Title: Ras-related protein Rab-5A (Rab5a) in Rattus norvegicus [M0RC99]

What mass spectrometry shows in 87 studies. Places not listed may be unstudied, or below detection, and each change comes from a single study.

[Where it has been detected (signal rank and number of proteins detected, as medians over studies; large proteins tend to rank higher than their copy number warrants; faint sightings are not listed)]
  trigeminal ganglion: rank 180 of 4800 (1 study)
  lung: rank 210 of 5100 (3 studies, 120 to 1600)
  glomerulus: rank 280 of 6200 (1 study)
  kidney tubules: rank 330 of 5900 (1 study)
  cerebral cortex: rank 280 of 3900 (1 study)
  NR8383 cells: rank 300 of 3700 (2 studies, 250 to 350)
  spinal cord: rank 400 of 5500 (4 studies, 160 to 680)
  blood: rank 220 of 1400 (1 study)
  submandibular gland: rank 490 of 4700 (1 study)
  INS-1 832/13 cells: rank 500 of 3200 (1 study)
  kidney: rank 570 of 4000 (6 studies, 410 to 2000)
  atrial cardiomyocytes: rank 610 of 4400 (1 study)
  NR8383 macrophages: rank 340 of 1300 (1 study)
  testis: rank 540 of 3000 (4 studies, 440 to 2800)
  spleen: rank 520 of 2600 (1 study)
  brain: rank 690 of 3300 (8 studies, middle half 250 to 910)
  retina: rank 330 of 690 (1 study)
  cultured neuronal cells: rank 1100 of 6300 (1 study)
  lateral septum: rank 860 of 3800 (1 study)
  C6 cells: rank 510 of 1300 (1 study)
  hippocampus: rank 1100 of 4000 (9 studies, middle half 1000 to 1200)
  cochlea: rank 790 of 2000 (1 study)
  PC12 cells: rank 930 of 2700 (2 studies, 430 to 1400)
  muscle: rank 690 of 1400 (1 study)
  primitive heart tube: rank 1500 of 7100 (1 study)
  cerebellar white matter: rank 1300 of 4900 (1 study)
  INS-1E cells: rank 1800 of 10000 (1 study)
  liver: rank 950 of 2600 (9 studies, middle half 750 to 2000)
  cerebellum molecular layer: rank 1400 of 5100 (1 study)
  heart primordium: rank 1700 of 7200 (1 study)
  Sertoli cells: rank 1400 of 4400 (1 study)
  nucleus accumbens: rank 1600 of 5900 (2 studies, 440 to 2800)
  heart ventricle: rank 990 of 2100 (1 study)
  heart: rank 1500 of 4500 (6 studies, 740 to 4000)
  urine: rank 990 of 1900 (1 study)
  frontal cortex: rank 1800 of 5800 (2 studies, 580 to 2900)
  neocortex: rank 1300 of 3300 (1 study)
  medial amygdala: rank 1600 of 4500 (1 study)
  cortical neurons: rank 1800 of 4700 (1 study)
  skeletal muscle: rank 1400 of 2600 (2 studies, 590 to 2100)
  right ventricle: rank 1600 of 3200 (2 studies, 680 to 2400)
  left atrium: rank 2200 of 5600 (1 study)
  heart left ventricle: rank 1700 of 3300 (3 studies, 580 to 2000)
  right atrium: rank 2200 of 5700 (1 study)
  cardiomyocytes: rank 1900 of 4000 (3 studies, 770 to 2400)
  left ventricle: rank 2200 of 5400 (1 study)
  INS-1 cells: rank 2200 of 5000 (1 study)
  thymus: rank 2000 of 3800 (1 study)
  cardiomyocyte-neuron co-culture: rank 1600 of 2500 (1 study)
  spermatocytes: rank 2100 of 4300 (1 study)
  RCS cells: rank 1900 of 3400 (1 study)
  bone marrow mesenchymal stromal cells: rank 2800 of 7300 (1 study)
  spermatids: rank 2200 of 4200 (1 study)
  cardiac fibroblasts: rank 1800 of 2800 (1 study)
  neurointermediate lobe of pituitary: rank 3100 of 7400 (2 studies, 2900 to 3400)
  oligodendrocyte precursor cells: rank 2200 of 3400 (1 study)
  R28 cells: rank 2500 of 4200 (1 study)
  astrocytes: rank 2400 of 3700 (1 study)
  medial prefrontal cortex: rank 2900 of 4500 (1 study)

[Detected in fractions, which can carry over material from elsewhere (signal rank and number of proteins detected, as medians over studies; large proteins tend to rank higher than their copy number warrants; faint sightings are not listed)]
  brain, synaptic vesicles: rank 110 of 2300 (2 studies, 100 to 110)
  L6 myoblasts, membranes: rank 590 of 6200 (1 study)
  prefrontal cortex, synaptosol: rank 250 of 850 (1 study)
  prefrontal cortex, non-synaptic mitochondria: rank 260 of 960 (1 study)
  prefrontal cortex, synaptosomes: rank 470 of 1800 (1 study)
  spermatids, manchette: rank 460 of 1700 (1 study)
  PC12 cells, culture medium: rank 510 of 1900 (1 study)
  liver, microsomes: rank 1400 of 5400 (1 study)
  INS-1E cells, nucleus: rank 1900 of 9300 (1 study)
  INS-1E cells, cytoplasm: rank 1800 of 6800 (1 study)
  INS-1E cells, membranes: rank 2400 of 9300 (1 study)

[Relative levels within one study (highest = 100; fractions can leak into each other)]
  brain 100, lung 65, kidney 46, testis 32, down to heart 14
  lung 100, kidney 88, skeletal muscle 59, testis 46
  brain 100, kidney 56, testis 46, liver 28
  angiotumoroids 100, microvascular fragment spheroids 82, tumor cell spheroids 50

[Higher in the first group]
  angiotumoroid (tumor cells plus microvascular fragments) vs tumor cell spheroid [angiotumoroids of primary rat breast tumor cells co-cultured with adipose-derived microvascular fragments in low-attachment culture vs spheroids of primary rat breast tumor cells grown in low-attachment culture]: 2-fold (n=4)

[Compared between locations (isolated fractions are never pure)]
  synaptic vesicle fraction vs synaptosome fraction [Rattus norvegicus brain]: 22-fold higher (n=3)
  brain vs liver [Rattus norvegicus]: 3.5-fold higher (n=3)
  cardiac fibroblasts vs cardiomyocytes [Rattus norvegicus]: 1.6-fold higher (n=3)
  membrane fraction vs total lysate [Rattus norvegicus INS-1E cells]: 1.7-fold lower (n=3)
  kidney vs liver [Rattus norvegicus]: 1.9-fold higher (n=3)
  liver vs brain [Rattus norvegicus]: 5.4-fold lower (n=8, technical repeats)
  testis vs kidney [Rattus norvegicus]: 1.8-fold lower (n=4)
  testis vs liver [Rattus norvegicus]: 1.7-fold higher (n=3)